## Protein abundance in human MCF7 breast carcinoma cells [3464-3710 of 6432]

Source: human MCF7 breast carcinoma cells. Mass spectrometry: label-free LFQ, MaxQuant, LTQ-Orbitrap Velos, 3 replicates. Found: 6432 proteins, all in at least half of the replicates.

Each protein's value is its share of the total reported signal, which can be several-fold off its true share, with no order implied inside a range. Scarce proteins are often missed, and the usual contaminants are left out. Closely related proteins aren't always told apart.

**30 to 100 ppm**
Alanine--tRNA ligase, mitochondrial (AARS2); ATP-binding cassette sub-family C member 5 (ABCC5); Short/branched chain specific acyl-CoA dehydrogenase, mitochondrial (ACADSB); Acyl-coenzyme A thioesterase 8 (ACOT8); Peroxisomal acyl-coenzyme A oxidase 3 (ACOX3); Adhesion G protein-coupled receptor E5 (ADGRE5); 1-acyl-sn-glycerol-3-phosphate acyltransferase epsilon (AGPAT5); A-kinase anchor protein 1, mitochondrial (AKAP1); AKT-interacting protein (AKTIP); Nuclear protein AMMECR1 (AMMECR1); Anaphase-promoting complex subunit 4 (ANAPC4); Ankyrin repeat domain-containing protein 50 (ANKRD50); Anoctamin-6 (ANO6); AP-1 complex subunit gamma-like 2 (AP1G2); AT-rich interactive domain-containing protein 1B (ARID1B); Arf-GAP with SH3 domain, ANK repeat and PH domain-containing protein 2 (ASAP2); Histone chaperone ASF1A (ASF1A); Tether containing UBX domain for GLUT4 (ASPSCR1); Isoaspartyl peptidase/L-asparaginase (ASRGL1); Autophagy protein 5 (ATG5).
Autophagy-related protein 9A (ATG9A); ATP synthase F(1) complex subunit delta, mitochondrial (ATP5F1D); V-type proton ATPase subunit G 1 (ATP6V1G1); Serine/threonine-protein kinase ATR (ATR); Ataxin-2 (ATXN2); 2-oxoisovalerate dehydrogenase subunit alpha, mitochondrial (BCKDHA); Branched-chain alpha-ketoacid dehydrogenase kinase (BCKDK); Bcl-2-like protein 1 (BCL2L1); Breakpoint cluster region protein (BCR); RecQ-like DNA helicase BLM (BLM); Bromodomain-containing protein 7 (BRD7); Bromodomain and WD repeat-containing protein 1 (BRWD1); Bombesin receptor-activated protein C6orf89 (C6orf89); C9J0X9; Caspase-2 (CASP2); Mitochondrial potassium channel (CCDC51); Coiled-coil domain-containing protein 9 (CCDC9); Coiled-coil domain-containing protein 93 (CCDC93); Centrosomal protein of 131 kDa (CEP131); Centrin-2 (CETN2).
Chromatin assembly factor 1 subunit A (CHAF1A); Charged multivesicular body protein 3 (CHMP3); Inhibitor of nuclear factor kappa-B kinase subunit alpha (CHUK); Anamorsin (CIAPIN1); Citron Rho-interacting kinase (CIT); C-Maf-inducing protein (CMIP); Cap-specific mRNA (nucleoside-2'-O-)-methyltransferase 2 (CMTR2); Metal transporter CNNM4 (CNNM4); CCR4-NOT transcription complex subunit 3 (CNOT3); COP9 signalosome complex subunit 8 (COPS8); 2-methoxy-6-polyprenyl-1,4-benzoquinol methylase, mitochondrial (COQ5); Disheveled-associated activator of morphogenesis 1 (DAAM1); DCN1-like protein 5 (DCUN1D5); ATP-dependent RNA helicase DDX51 (DDX51); Diacylglycerol O-acyltransferase 1 (DGAT1); DnaJ homolog subfamily C member 1 (DNAJC1); DnaJ homolog subfamily C member 5 (DNAJC5); Deoxynucleotidyltransferase terminal-interacting protein 1 (DNTTIP1); Deoxyhypusine hydroxylase (DOHH); Diphthine methyl ester synthase (DPH5).
Dipeptidyl peptidase 2 (DPP7); RNA/RNP complex-1-interacting phosphatase (DUSP11); Dual specificity tyrosine-phosphorylation-regulated kinase 1A (DYRK1A); Endothelin-converting enzyme 1 (ECE1); Endothelin-converting enzyme 2 (ECE2); Eukaryotic elongation factor 2 kinase (EEF2K); Histone-lysine N-methyltransferase EHMT1 (EHMT1); Endosome/lysosome-associated apoptosis and autophagy regulator 1 (ELAPOR1); ELMO domain-containing protein 2 (ELMOD2); Endonuclease domain-containing 1 protein (ENDOD1); Histone acetyltransferase p300 (EP300); E1A-binding protein p400 (EP400); Protein 4.1 (EPB41); Band 4.1-like protein 1 (EPB41L1); Erbin (ERBIN); Transcription factor ETV6 (ETV6); Exocyst complex component 3 (EXOC3); Exocyst complex component 6B (EXOC6B); Exocyst complex component 8 (EXOC8); Exosome complex component MTR3 (EXOSC6).
Junctional adhesion molecule A (F11R); Protein FAM177A1 (FAM177A1); Protein FAM83B (FAM83B); F-box only protein 30 (FBXO30); F-box only protein 7 (FBXO7); F-box/WD repeat-containing protein 11 (FBXW11); FERM domain-containing protein 8 (FRMD8); Tissue alpha-L-fucosidase (FUCA1); Glutamate--cysteine ligase regulatory subunit (GCLM); G patch domain-containing protein 4 (GPATCH4); Glycogen synthase kinase-3 alpha (GSK3A); Histone H1.3 (H1-3); Histone deacetylase 3 (HDAC3); Heme-binding protein 2 (HEBP2); Protein HIRA (HIRA); Helicase-like transcription factor (HLTF); 3-hydroxy-3-methylglutaryl-coenzyme A reductase (HMGCR); Protein Hook homolog 1 (HOOK1); Histone PARylation factor 1 (HPF1); Inactive hydroxysteroid dehydrogenase-like protein 1 (HSDL1).
DNA-binding protein inhibitor ID-1 (ID1); Intraflagellar transport protein 56 (IFT56); Integrator complex subunit 7 (INTS7); Pre-mRNA-splicing factor ISY1 homolog (ISY1); Kinesin-like protein KIF3B (KIF3B); Laminin subunit beta-3 (LAMB3); Galectin-related protein (LGALSL); Lethal(2) giant larvae protein homolog 1 (LLGL1); Phosphatidate phosphatase LPIN3 (LPIN3); E3 ubiquitin-protein ligase LRSAM1 (LRSAM1); Cation-dependent mannose-6-phosphate receptor (M6PR); Protein MAK16 homolog (MAK16); Mitogen-activated protein kinase 8 (MAPK8); MARCKS-related protein (MARCKSL1); Nucleotidyltransferase MB21D2 (MB21D2); Methyl-CpG-binding domain protein 2 (MBD2); Calcium uniporter protein, mitochondrial (MCU); Mediator of RNA polymerase II transcription subunit 10 (MED10); Mediator of RNA polymerase II transcription subunit 15 (MED15); Mediator of RNA polymerase II transcription subunit 17 (MED17).
Mediator of RNA polymerase II transcription subunit 27 (MED27); tRNA (guanine-N(7)-)-methyltransferase (METTL1); Mitochondrial fission factor (MFF); Mitofusin-1 (MFN1); Alpha-1,3-mannosyl-glycoprotein 2-beta-N-acetylglucosaminyltransferase (MGAT1); ATPase MORC2 (MORC2); MORF4 family-associated protein 1 (MRFAP1); MRG/MORF4L-binding protein (MRGBP); rRNA methyltransferase 3, mitochondrial (MRM3); Large ribosomal subunit protein mL51 (MRPL51); Small ribosomal subunit protein bS6m (MRPS6); Phosphatidylinositol-3,5-bisphosphate 3-phosphatase MTMR6 (MTMR6); 5-taurinomethyluridine-[tRNA] synthase subunit MTO1, mitochondrial (MTO1); Methionine synthase (MTR); N-alpha-acetyltransferase 30 (NAA30); N-alpha-acetyltransferase 40 (NAA40); Neutral cholesterol ester hydrolase 1 (NCEH1); NADH dehydrogenase [ubiquinone] 1 alpha subcomplex subunit 2 (NDUFA2); Nucleolar MIF4G domain-containing protein 1 (NOM1); NPC intracellular cholesterol transporter 1 (NPC1).
Nuclear receptor subfamily 2 group F member 6 (NR2F6); Origin recognition complex subunit 5 (ORC5); Oxysterol-binding protein 2 (OSBP2); Protein mono-ADP-ribosyltransferase PARP4 (PARP4); Protein PAXX (PAXX); Astrocytic phosphoprotein PEA-15 (PEA15); Peroxisomal biogenesis factor 19 (PEX19); 6-phosphofructo-2-kinase/fructose-2,6-bisphosphatase 2 (PFKFB2); PHD finger protein 3 (PHF3); GPI-anchor transamidase component PIGT (PIGT); Serine/threonine-protein kinase N1 (PKN1); Protein O-glucosyltransferase 3 (POGLUT3); DNA-directed RNA polymerase I subunit RPA34 (POLR1G); DNA-directed RNA polymerase II subunit RPB7 (POLR2G); Proteasome maturation protein (POMP); Neurabin-2 (PPP1R9B); Serine/threonine-protein phosphatase 6 regulatory subunit 1 (PPP6R1); 5'-AMP-activated protein kinase subunit beta-1 (PRKAB1); Protein arginine N-methyltransferase 3 (PRMT3); Queuine tRNA-ribosyltransferase catalytic subunit 1 (QTRT1).
Geranylgeranyl transferase type-2 subunit beta (RABGGTB); Rab-like protein 3 (RABL3); Ran-binding protein 3 (RANBP3); Ras-related protein Rap-1A (RAP1A); Probable arginine--tRNA ligase, mitochondrial (RARS2); E3 ubiquitin-protein ligase RBBP6 (RBBP6); Putative RNA-binding protein 15B (RBM15B); Transcription factor p65 (RELA); Raftlin (RFTN1); 2-iminobutanoate/2-iminopropanoate deaminase (RIDA); E3 ubiquitin-protein ligase RNF126 (RNF126); Ribulose-phosphate 3-epimerase (RPE/RPEL1); Retinoic acid receptor RXR-alpha (RXRA/RXRG); Scaffold attachment factor B2 (SAFB2); Myotubularin-related protein 5 (SBF1); SR-related and CTD-associated factor 8 (SCAF8); Stromal cell-derived factor 2 (SDF2); Signal peptidase complex catalytic subunit SEC11C (SEC11C); Protein adenylyltransferase SelO, mitochondrial (SELENOO); Semaphorin-3C (SEMA3C).
Histone-lysine N-methyltransferase SETDB1 (SETDB1); Splicing factor 3B subunit 6 (SF3B6); Sideroflexin-2 (SFXN2); N-sulphoglucosamine sulphohydrolase (SGSH); SH3 domain-binding glutamic acid-rich-like protein 3 (SH3BGRL3); SH3KBP1-binding protein 1 (SHKBP1); Leucine-rich repeat protein SHOC-2 (SHOC2); Sedoheptulokinase (SHPK); Sialate O-acetylesterase (SIAE); SKA complex subunit 1 (SKA1); Solute carrier family 25 member 32 (SLC25A32); Anion exchange protein 2 (SLC4A2); Stromal membrane-associated protein 1 (SMAP1); Vacuolar-sorting protein SNF8 (SNF8); U4/U6.U5 small nuclear ribonucleoprotein 27 kDa protein (SNRNP27); U2 small nuclear ribonucleoprotein B'' (SNRPB2); Sorting nexin-18 (SNX18); Sorting nexin-27 (SNX27); Sterol O-acyltransferase 1 (SOAT1); Kinetochore protein Spc24 (SPC24).
Kinetochore protein Spc25 (SPC25); Serine/threonine-protein kinase 24 (STK24); Serine/threonine-protein kinase 3 (STK3); SURP and G-patch domain-containing protein 1 (SUGP1); Supervillin (SVIL); Switch-associated protein 70 (SWAP70); TGF-beta-activated kinase 1 and MAP3K7-binding protein 1 (TAB1); Transcription initiation factor TFIID subunit 9 (TAF9); Tapasin (TAPBP); TBC1 domain family member 2A (TBC1D2); TBC1 domain family member 5 (TBC1D5); Transforming growth factor-beta receptor-associated protein 1 (TGFBRAP1); THO complex subunit 7 (THOC7); Mitochondrial import inner membrane translocase subunit Tim8 A (TIMM8A); Transmembrane emp24 domain-containing protein 3 (TMED3); Complex I assembly factor TMEM126B, mitochondrial (TMEM126B); BOS complex subunit TMEM147 (TMEM147); Transmembrane protein 70, mitochondrial (TMEM70); Toll-interacting protein (TOLLIP); Target of Myb1 membrane trafficking protein (TOM1).
Trafficking protein particle complex subunit 8 (TRAPPC8); Tripartite motif-containing protein 14 (TRIM14); E3 ubiquitin-protein ligase TRIM32 (TRIM32); tRNA methyltransferase 10 homolog A (TRMT10A); tRNA (guanine(27)-N(2))-dimethyltransferase (TRMT1L); tRNA-splicing endonuclease subunit Sen54 (TSEN54); Tetratricopeptide repeat protein 9C (TTC9C); Terminal uridylyltransferase 7 (TUT7); Golgi apparatus membrane protein TVP23 homolog C (TVP23C); Gamma-taxilin (TXLNG); Ubiquitin-conjugating enzyme E2 E3 (UBE2E3); Ubiquitin-conjugating enzyme E2 S (UBE2S); Ubiquitin-like protein 3 (UBL3); UBX domain-containing protein 4 (UBXN4); Ubiquitin carboxyl-terminal hydrolase 22 (USP22); UDP-glucuronic acid decarboxylase 1 (UXS1); Vesicle-associated membrane protein 3 (VAMP3); Vacuolar protein sorting-associated protein 18 homolog (VPS18); Vacuolar protein sorting-associated protein 37C (VPS37C); Wings apart-like protein homolog (WAPL).
WD repeat-containing protein 41 (WDR41); WD repeat domain phosphoinositide-interacting protein 3 (WDR45B); Pre-mRNA-splicing regulator WTAP (WTAP); Exportin-4 (XPO4); DNA repair protein XRCC1 (XRCC1); Zinc finger protein 318 (ZNF318); Protein zwilch homolog (ZWILCH).